Tetratricopeptide repeat protein (PP_1363), Pseudomonas putida [Q88N53]

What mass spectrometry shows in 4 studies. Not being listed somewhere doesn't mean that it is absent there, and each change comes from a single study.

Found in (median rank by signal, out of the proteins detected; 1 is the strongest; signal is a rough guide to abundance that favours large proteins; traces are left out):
  cultured cells [rank 2100 of 3700 (1 study)]

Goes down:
  fleQ deletion vs parent strain, in engineered Pseudomonas putida KT2440 strain 2162 cells: 2.6-fold (n=4)
  isoprenol vs no isoprenol, in Pseudomonas putida KT2440 strain HGL0500 cultured in M9 glucose medium: quantified only in 0500 no isoprenol (n=3)
  CRISPRi PP_0814+PP_0815+PP_1506 vs control strain, in Pseudomonas putida KT2440 CRISPRi strains engineered for isoprenol production: quantified only in control (n=3)